## Homo sapiens PLEKHF1 – Pleckstrin homology domain-containing family F member 1

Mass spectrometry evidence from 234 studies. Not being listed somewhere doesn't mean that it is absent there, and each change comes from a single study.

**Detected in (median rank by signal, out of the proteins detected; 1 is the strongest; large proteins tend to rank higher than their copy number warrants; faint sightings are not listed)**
  OV81.2 cells	rank 1400 of 7200 (1 study)
  BT40 cells	rank 1200 of 4600 (1 study)
  embryo	rank 600 of 1200 (1 study)
  BT-474 cells	rank 1900 of 6100 (3 studies, 1100 to 6200)
  synovial fibroblasts	rank 2000 of 6000 (1 study)
  cultured adipocytes	rank 2000 of 6000 (1 study)
  NIH:OVCAR-3 cells	rank 1900 of 4900 (1 study)
  MCF-7 cells	rank 2100 of 5400 (9 studies, middle half 1600 to 3300)
  CD8+ CAR-T cells	rank 2200 of 6400 (1 study)
  skin fibroblasts	rank 2500 of 7300 (2 studies, 2100 to 2800)
  limbal epithelial stem cells	rank 1900 of 4100 (1 study)
  head and neck squamous cell carcinoma tumor	rank 2900 of 9200 (1 study)
  trophoblast stem cells	rank 2300 of 5200 (2 studies, 1700 to 2800)
  metastatic pancreatic ductal adenocarcinoma tumor	rank 2600 of 7000 (1 study)
  memory T cells	rank 2400 of 5500 (1 study)
  PANC-1 cells	rank 2800 of 7800 (3 studies, 2200 to 2900)
  bone marrow mesenchymal stromal cells	rank 2500 of 5800 (1 study)
  jejunal enterocytes	rank 2500 of 6200 (1 study)
  RCC4 cells	rank 2600 of 6300 (1 study)
  MV4-11 cells	rank 2900 of 7400 (3 studies, 2700 to 5600)
  NCI-H292 cells	rank 2600 of 6000 (1 study)
  BT-549 cells	rank 2600 of 5900 (4 studies, 2200 to 4200)
  T cells	rank 2500 of 5100 (3 studies, 2000 to 3100)
  T-REx-293 cells	rank 3300 of 8900 (1 study)
  jejunal mucosa	rank 2800 of 6400 (1 study)
  SUM159PT cells	rank 2800 of 6000 (2 studies, 2600 to 2900)
  thymus	rank 2000 of 3100 (1 study)
  skin mast cells	rank 2000 of 2900 (1 study)
  skin	rank 2600 of 5000 (4 studies, 1800 to 3200)
  22Rv1 cells	rank 3000 of 6700 (3 studies, 2800 to 3600)
  Hs 578T cells	rank 2700 of 5500 (1 study)
  naive T cells	rank 2700 of 5400 (1 study)
  MFM223 and MDA-MB-231 cells	rank 3100 of 6900 (1 study)
  JSQ-3 cells	rank 2100 of 3300 (1 study)
  keratinocytes	rank 2500 of 4400 (2 studies, 1800 to 3200)
  BLM cells	rank 3300 of 7700 (1 study)
  RERF-LC-KJ cells	rank 2200 of 3300 (1 study)
  breast tumor	rank 2400 of 4100 (1 study)
  skeletal muscle	rank 2600 of 4700 (3 studies, 2100 to 3400)
  skin organoid epidermis	rank 3200 of 7100 (1 study)
  SK-MEL-2 cells	rank 3100 of 6600 (1 study)
  SCC61 cells	rank 2200 of 3300 (1 study)
  SCaBER cells	rank 2800 of 5400 (1 study)
  left atrium	rank 2800 of 5300 (1 study)
  BeWo b30 cells	rank 2500 of 4000 (1 study)
  pancreatic islets	rank 3300 of 6900 (1 study)
  A431 cells	rank 3100 of 6200 (2 studies, 2600 to 3600)
  HEK293 Flp-In cells	rank 3700 of 8400 (1 study)
  DKFZ-BT40 cells	rank 3000 of 5600 (1 study)
  T47D cells	rank 3000 of 5300 (2 studies, 2600 to 3300)
  activated CD4+ T cells	rank 2400 of 3400 (1 study)
  jejunal enteroids	rank 3300 of 6700 (1 study)
  THP-1 macrophages	rank 3000 of 5500 (3 studies, 2400 to 3600)
  right atrium	rank 3000 of 5300 (1 study)
  Jurkat cells	rank 3600 of 7500 (9 studies, middle half 3000 to 3700)
  dermal fibroblasts	rank 3200 of 5800 (3 studies, 2300 to 3400)
  CD4+ T cells	rank 3700 of 7700 (2 studies, 2700 to 4600)
  U-937 cells	rank 3200 of 5800 (1 study)
  LPS141 cells	rank 3800 of 8200 (1 study)
  Flp-In 293 cells	rank 3700 of 7700 (1 study)
  RKO cells	rank 3300 of 5900 (1 study)
  liver	rank 3100 of 5200 (2 studies, 2600 to 3600)
  exocrine pancreas	rank 3500 of 6700 (1 study)
  oral squamous cell carcinoma	rank 2900 of 4600 (1 study)
  KM12 cells	rank 3500 of 6700 (1 study)
  SCC13 cells	rank 2900 of 4400 (1 study)
  skin tumor	rank 3500 of 6500 (1 study)
  myocardium	rank 3400 of 6000 (1 study)
  SK-N-BE(2) cells	rank 3800 of 7600 (1 study)
  gingival fibroblasts (Homo sapiens with Human alphaherpesvirus 1)	rank 3200 of 5200 (1 study)
  NCI-H1975 cells	rank 4000 of 7900 (1 study)
  pancreatic tumor	rank 4100 of 8200 (2 studies, 3100 to 5000)
  thoracic aorta	rank 3700 of 6800 (1 study)
  Merkel cell carcinoma xenograft tumor (Homo sapiens with Mus musculus)	rank 4600 of 11000 (1 study)
  A375 cells	rank 4000 of 8000 (3 studies, 3800 to 5500)
  articular chondrocytes	rank 3800 of 7200 (1 study)
  SW1463 cells	rank 4200 of 8600 (1 study)
  glioblastoma cells	rank 4200 of 8700 (2 studies, 4200 to 4300)
  SK-MEL-28 cells	rank 4700 of 11000 (1 study)
  ovarian tumor	rank 4100 of 8100 (2 studies, 4000 to 4100)
  urinary bladder	rank 3100 of 4600 (1 study)
  OVCAR-3 cells	rank 4200 of 8700 (2 studies, 3400 to 5100)
  CD4+ CAR-T cells	rank 3300 of 5100 (1 study)
  HEK293 cells	rank 3900 of 7300 (7 studies, 2100 to 5500)
  CD4+CCR6+ T cells	rank 3300 of 5000 (1 study)
  pancreas	rank 3600 of 6200 (1 study)
  placenta barrier model	rank 3900 of 7000 (1 study)
  peripheral blood mononuclear cells	rank 3800 of 6600 (1 study)
  SK-MEL-147 cells	rank 4100 of 8000 (1 study)
  H460 cells	rank 3700 of 6500 (1 study)
  H441 cells	rank 4100 of 7700 (2 studies, 3500 to 4600)
  EA.hy926 cells	rank 4100 of 7900 (2 studies, 4000 to 4300)
  MelJuSo cells	rank 3800 of 6700 (1 study)
  lung	rank 4300 of 8300 (2 studies, 3500 to 5000)
  MDA-MB-468 cells	rank 3800 of 6700 (3 studies, 2000 to 4600)
  induced pluripotent stem cells	rank 4100 of 7800 (7 studies, 2300 to 5500)
  GAMG cells	rank 3800 of 6600 (1 study)
  transplanted colon organoids	rank 3900 of 6700 (1 study)
  monocyte-derived macrophages	rank 3600 of 5800 (1 study)
  colon goblet cells	rank 3900 of 6800 (1 study)
  left ventricle	rank 3700 of 6100 (2 studies, 3000 to 4300)
  SD-1 cells	rank 3600 of 5700 (1 study)
  K562 cells	rank 3900 of 6700 (8 studies, middle half 3700 to 4200)
  foreskin fibroblasts	rank 4100 of 7200 (1 study)
  lung endothelial cells	rank 4400 of 8500 (1 study)
  KG-1 cells	rank 3700 of 6000 (1 study)
  LS1034 cells	rank 4300 of 7900 (1 study)
  lymphoma cell lines	rank 4600 of 9100 (1 study)
  SK-OV-3 cells	rank 3400 of 4800 (1 study)
  kidney endothelial cells	rank 4500 of 8500 (1 study)
  organotypic epidermis	rank 4100 of 6700 (1 study)
  LM2 cells	rank 4300 of 7400 (1 study)
  HT-29 cells	rank 4800 of 9100 (3 studies, 2000 to 4800)
  SW480 cells	rank 4600 of 8500 (3 studies, 4400 to 5900)
  pancreatic stroma	rank 3700 of 5300 (1 study)
  KM12SM cells	rank 4200 of 6700 (1 study)
  HT-1080 cells	rank 4200 of 6900 (2 studies, 3100 to 5400)
  breast	rank 3900 of 5900 (1 study)
  HCCLM3 cells	rank 3900 of 5800 (1 study)
  JHOC-5 cells	rank 4300 of 6900 (2 studies, 3500 to 5100)
  MDA-MB-231 cells	rank 4300 of 7000 (5 studies, 3200 to 6000)
  1321N1 cells	rank 5400 of 11000 (1 study)
  microglia	rank 4400 of 7200 (1 study)
  HepG2 cells	rank 4500 of 7500 (2 studies, 4100 to 4900)
  PC-3 cells	rank 4400 of 7200 (4 studies, 2400 to 6000)
  iPSC-derived astrocytes	rank 4300 of 6900 (2 studies, 4100 to 4600)
  leukemic stem/progenitor cells	rank 4700 of 7800 (1 study)
  NCI-H660 cells	rank 5100 of 9500 (1 study)
  OV231 cells	rank 4500 of 7200 (1 study)
  mobilized peripheral blood CD34+ cells	rank 4900 of 8300 (1 study)
  U2OS cells	rank 5000 of 8700 (3 studies, 3500 to 5500)
  mesenchymal stem cells	rank 4600 of 7500 (1 study)
  colon organoids	rank 4700 of 7400 (1 study)
  trophectoderm-like cells	rank 5000 of 8600 (1 study)
  osteoblasts	rank 4500 of 7100 (1 study)
  cardiac endothelial cells	rank 5000 of 8400 (1 study)
  LNCaP cells	rank 4800 of 7800 (2 studies, 4600 to 4900)
  iPSC-derived midbrain progenitor cells	rank 4400 of 6700 (1 study)
  HCT116 cells	rank 5100 of 8700 (5 studies, 2800 to 6500)
  embryoid bodies	rank 5300 of 9500 (1 study)
  liver metastasis	rank 4600 of 7000 (1 study)
  A-498 cells	rank 4800 of 7400 (1 study)
  U-87 MG cells	rank 4900 of 7900 (2 studies)
  OVCAR-8 cells	rank 4600 of 6600 (1 study)
  HAP1 cells	rank 5000 of 8100 (4 studies, 4500 to 5600)
  NCI-H2030 cells	rank 5000 of 7900 (1 study)
  liver endothelial cells	rank 5200 of 8400 (1 study)
  brain endothelial cells	rank 5200 of 8500 (1 study)
  endothelial colony forming cells	rank 5200 of 8300 (1 study)
  embryonic stem cells	rank 5100 of 8100 (2 studies, 4800 to 5400)
  HaCaT cells	rank 5400 of 9000 (2 studies, 5400 to 5500)
  aortic endothelial cells	rank 5400 of 8600 (1 study)
  HEK293T cells	rank 5300 of 8300 (8 studies, middle half 3700 to 5600)
  HFFF-TERT fibroblasts (Homo sapiens with Human betaherpesvirus 5)	rank 5200 of 7800 (1 study)
  A549 cells	rank 5500 of 8700 (4 studies, 3300 to 6500)
  HMy2.C1R cells	rank 5300 of 7700 (1 study)
  HMC3 cells	rank 5400 of 8200 (1 study)
  HUVEC	rank 5700 of 8500 (1 study)
  TT cells	rank 5600 of 8100 (1 study)
  colorectal tumor	rank 6400 of 10000 (1 study)
  LS180 cells	rank 6800 of 11000 (1 study)

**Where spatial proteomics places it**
  cytosol	SGBS preadipocytes

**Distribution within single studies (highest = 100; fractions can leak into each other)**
  breast cancer cell lines 100, urinary tract cancer cells 75, upper aerodigestive tract cancer cell lines 73, skin cancer cell lines 71, down to biliary tract cancer cell lines 22
  HCC1569 cells 100, HCC70 cells 99, SK-BR-3 cells 80, HCC1187 cells 75, down to MCF7 cells 39
  TALL-104 cells 100, COG-LL-317 cells 62, MOLT-16 cells 57, P12-ICHIKAWA cells 57, down to NALM-6 cells 9
  CAL-33 cells 100, Jurkat cells 78, HEK293T cells 22, SK-N-AS cells 21
  MCF7 cells 100, BLM cells 91, A431 cells 84, LPS141 cells 75, down to NCI-H2030 cells 35
  NIH:OVCAR-3 cells 100, JHOC-5 cells 33, CaOV3 cells 32, SK-OV-3 cells 25, down to ES-2 cells 7
  fractions of MDA-MB-231 cells: small extracellular vesicles 100, blebbisomes 52, motile vesicles 36, large extracellular vesicles 27

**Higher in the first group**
  human 22Rv1 prostate cancer cells | long-term zinc treatment vs untreated | 1.8-fold (n=3)
  human A549 cells | influenza A virus infection (18 h) vs mock | 1.7-fold (n=3)
  human A549 lung carcinoma cells | cisplatin vs dimethylformamide vehicle | 1.5-fold (n=5)
  human ASC/TERT1 adipose-derived mesenchymal stem cells carrying an empty vector | osteogenic induction for 14 days vs growth medium (day 0), mock control cells | 2-fold (n=3)
  human ASC/TERT1 adipose-derived mesenchymal stem cells carrying a control shRNA vector | osteogenic induction for 14 days vs growth medium (day 0), control shRNA cells | 2.1-fold (n=3)
  primary B cells isolated from human peripheral blood and cultured | EBV infection (7 days) vs uninfected | 1.9-fold (n=3)
  primary B cells isolated from human peripheral blood and cultured | EBV infection (14 days) vs uninfected | 1.6-fold (n=3)
  human blood outgrowth endothelial cells grown in culture | interferon gamma vs untreated | 2.7-fold (n=3)
  cultured human brain endothelial cells | interferon gamma vs untreated | 2.4-fold (n=3)
  surgically resected breast tissue from patients with triple-negative breast cancer | triple-negative breast tumor vs matched adjacent non-tumor tissue | 1.7-fold (n=9)
  human BT-549 breast cancer cells vs human MCF-10A breast epithelial cells | BT-549 triple-negative breast cancer cells vs non-tumorigenic MCF-10A cells | 14-fold (n=9)
  cultured human cells | FBL knockdown vs scrambled control, 96 h | 1.3-fold (n=3)
  embryoid bodies differentiated from human HS980 embryonic stem cells vs human HS980 embryonic stem cells | embryoid body differentiation vs undifferentiated stem cells | 1.6-fold (n=3)
  human GSC456 glioblastoma stem cells | YRDC knockdown vs control knockdown, both in high threonine medium | 1.6-fold (n=4)
  human HAP1 wild-type cells | IFNγ vs untreated | 1.6-fold (n=3)
  human HEK293 wild-type cells | hypoxia (1% O2, 1 week) vs normoxia (21% O2) | 1.6-fold (n=3)
  cultured human umbilical vein endothelial cells | interferon gamma vs untreated | 2.8-fold (n=3)
  human induced pluripotent stem cells differentiated into keratinocytes in culture | day 17 of differentiation vs day 0 | 2.1-fold (n=5)
  human KASUMI-10 acute lymphoblastic leukemia cells | triciribine (24 h) vs DMSO (24 h) | 1.3-fold (n=4)
  immortalized human KM155C25 skeletal muscle satellite cells | differentiation day 1 (24 h) vs proliferating myoblasts (day -1) | 1.4-fold (n=3)
  immortalized human KM155C25 skeletal muscle satellite cells | differentiation day 2 (48 h) vs proliferating myoblasts (day -1) | 1.4-fold (n=3)
  immortalized human KM155C25 skeletal muscle satellite cells | differentiation day 3 (72 h) vs proliferating myoblasts (day -1) | 1.3-fold (n=3)
  immortalized human KM155C25 skeletal muscle satellite cells | differentiation day 4 (96 h) vs proliferating myoblasts (day -1) | 1.3-fold (n=3)
  formalin-fixed paraffin-embedded liver tissue from patients with hepatocellular carcinoma | lymphocyte-rich hepatocellular carcinoma vs adjacent normal tissue | 4-fold (n=13)
  human MCF7 breast cancer cells | long-term estrogen-deprived (LTED) vs parental, both serum-starved and unstimulated | 5.4-fold (n=3)
  human MCF7 breast cancer cells | tamoxifen-resistant (TAMR) vs parental, both serum-starved and unstimulated | 8.1-fold (n=3)
  human MCF7 breast cancer cells | long-term estrogen-deprived (LTED) cells in their own estrogen-free medium vs parental cells in normal medium | 2.8-fold (n=3)
  human MCF7 breast cancer cells | tamoxifen-resistant (TAMR) cells with 4-hydroxytamoxifen vs parental cells in normal medium | 3.8-fold (n=3)
  primary human myotubes differentiated in culture from skeletal muscle myoblasts in serum-free medium | day 10 vs day 1 of differentiation, with IGF1 | 1.7-fold (n=4)
  human pancreatic ductal adenocarcinoma cells | JWJ-01-306 (3 days) vs DMSO | 1.5-fold (n=3)
  in vitro differentiated human SGBS adipocytes | 10 µM TBBPA vs DMSO (8 days) | 2.4-fold (n=4)
  human SUM159 breast cancer cells | MZ1-resistant vs parental | 1.9-fold (n=4)
  PMA-differentiated human THP-1 macrophages vs human THP-1 cells | PMA-differentiated M0 macrophages vs undifferentiated THP-1 monocytes | 1.6-fold (n=3)
  PMA-differentiated human THP-1 macrophages | M2-like polarization (IL-4 + IL-13) vs M0 macrophages | 1.5-fold (n=3)
  human U251 glioblastoma cells under continuous temozolomide treatment | temozolomide for 6 days vs untreated | 2.2-fold (n=5)
  human U251 glioblastoma cells under continuous temozolomide treatment | temozolomide for 10 days vs untreated | 1.9-fold (n=5)
  human U937 promonocytic cells | DON vs untreated | 1.7-fold (n=3)
  human U937 promonocytic cells | DON plus prostratin vs untreated | 1.8-fold (n=3)
  human umbilical vein endothelial cells (HUVEC) cultured under flow or static conditions | laminar shear stress vs static | 2.2-fold (n=4)
  human UM-Chor1 chordoma cells expressing Cas9 | TBXT-inhibiting DARPin D4 vs control DARPin E3_5, both with non-targeting sgRNA | 1.6-fold (n=3)
  human UM-Chor1 chordoma cells expressing Cas9 | TBXT-inhibiting DARPin D4 vs control DARPin E3_5, both with IGFBP3 knockout | 1.7-fold (n=3)

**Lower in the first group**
  extracellular vesicles isolated from the interstitium of human colon tissue | colon tumour vs non-tumour mucosa | 1.9-fold (n=10)
  adipocytes differentiated in culture from stromal vascular fraction cells of human subcutaneous adipose tissue | rosiglitazone vs solvent control | 1.8-fold (n=7)
  embryoid bodies differentiated from human hi12 iPSCs vs human hi12 induced pluripotent stem cells | embryoid bodies vs iPSCs | 2-fold (n=3)
  human iPSC-derived cells carrying doxycycline-inducible NGN2, cultured feeder-free | day 7 of neuronal induction vs undifferentiated iPSCs | quantified only in iPSC (n=3)
  human iPSC-derived cells carrying doxycycline-inducible NGN2, cultured feeder-free | day 14 of neuronal induction vs undifferentiated iPSCs | quantified only in iPSC (n=3)
  human induced pluripotent stem cells 201B7 vs human dermal fibroblasts HDF1388 in culture | iPSC 201B7 vs parental dermal fibroblasts | 2.6-fold (n=3)
  human KOLF2.1J iPSCs differentiated into neurons in culture | day 3 of neuronal differentiation vs undifferentiated iPSCs | 6.9-fold (n=5)
  human KOLF2.1J iPSCs differentiated into neurons in culture | day 7 of neuronal differentiation vs undifferentiated iPSCs | 3.7-fold (n=5)
  human KOLF2.1J iPSCs differentiated into neurons in culture | day 10 of neuronal differentiation vs undifferentiated iPSCs | 4.1-fold (n=5)
  human KOLF2.1J iPSCs differentiated into neurons in culture | day 14 of neuronal differentiation vs undifferentiated iPSCs | 2.9-fold (n=5)
  human KOLF2.1J iPSCs differentiated into neurons in culture | day 21 of neuronal differentiation vs undifferentiated iPSCs | 2.3-fold (n=5)
  human K029A melanoma cells | chronic BRAF-inhibitor resistant vs parental, both DMSO-treated | 1.6-fold (n=3)
  human KM-12 colorectal cancer cells | 100 nM CG-428 (2 h) vs DMSO | 1.7-fold (n=3)
  human LNCaP prostate cancer cells vs human RWPE-1 benign prostate epithelial cells | LNCaP prostate cancer cells vs benign RWPE-1 cells, both in MEM | 5.1-fold (n=3)
  human MCF-7 breast cancer cells | FGF4 (24 h) vs control | 1.6-fold (n=3)
  human MCF-7 breast cancer cells | human plasma-like medium vs conventional DMEM, both in 2D culture | quantified only in 2D conventional (n=4)
  human pancreatic ductal adenocarcinoma cells | sotorasib (5 days) vs DMSO | 1.8-fold (n=3)
  in vitro differentiated human SGBS adipocytes | rosiglitazone vs DMSO (8 days) | 1.6-fold (n=3)
  in vitro differentiated human SGBS adipocytes | 10 µM TCBPS vs DMSO (8 days) | 1.5-fold (n=4)
  human SW620 colorectal adenocarcinoma cells vs human SW480 colorectal adenocarcinoma cells | SW620 vs SW480 cells | 1.7-fold (n=3)

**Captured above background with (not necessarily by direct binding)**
  StcE E447D mucin pull-downs from human Capan-2 pancreatic cancer cell lysate vs human Capan-2 pancreatic cancer cell lysate | StcE E447D pull-down vs unenriched lysate | 15-fold (n=3)
  primary high-grade serous ovarian cancer cells derived from patient ascites and cultured ex vivo | 3D spheres enriched for cancer stem cells vs adherent 2D culture | 2.1-fold (n=10)

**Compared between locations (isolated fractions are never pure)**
  Homo sapiens CD4+ T cells | nucleus vs cytosol, resting cells | 3-fold lower (n=3)
  Homo sapiens CD4+ T cells | membrane/organelle fraction vs cytosol, resting cells | 2.7-fold lower (n=3)
  Homo sapiens | KURAMOCHI vs NIHOVCAR3 cells | 10-fold lower (n=6)
  extracellular vesicles from human MDA-MB-231 breast cancer cells | MoVes vs small EVs | 2.7-fold lower (n=3)

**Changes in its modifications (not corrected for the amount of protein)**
  S227 phosphorylation (Q96S99): human NCI-H358 lung cancer cells | MRTX1257 (24 h) vs DMSO | 1.4-fold higher (n=4)
  S227 phosphorylation (Q96S99): human MCF7 breast cancer cells | long-term oestrogen deprivation (LTED) vs estradiol-supplemented wild type | 4.6-fold higher (n=3)
  S227 phosphorylation (Q96S99): human OVCAR5 ovarian cancer cells | cisplatin for 24 h vs untreated, V5 control cells | 2-fold higher (n=4)
  S227 phosphorylation (Q96S99): human OVCAR5 ovarian cancer cells | cisplatin for 24 h vs untreated, V5-CT45 cells | 2.5-fold higher (n=4)
  S227 phosphorylation (Q96S99): human retinal pigment epithelial cells | USP7 inhibitor (4 h) vs untreated | 1.8-fold lower (n=2)
  S227 phosphorylation (Q96S99): human retinal pigment epithelial cells | okadaic acid vs untreated | 1.4-fold lower (n=3)
  S227 phosphorylation (Q96S99): human RPE1 epithelial cells | DYRK1B-SFB overexpression (doxycycline, 36 h) vs DYRK1B control line | 1.4-fold lower (n=2)
  S227 phosphorylation (Q96S99): human U251 glioblastoma cells | 10 µM ALGERNON (72 h) vs untreated | 1.6-fold lower (n=4)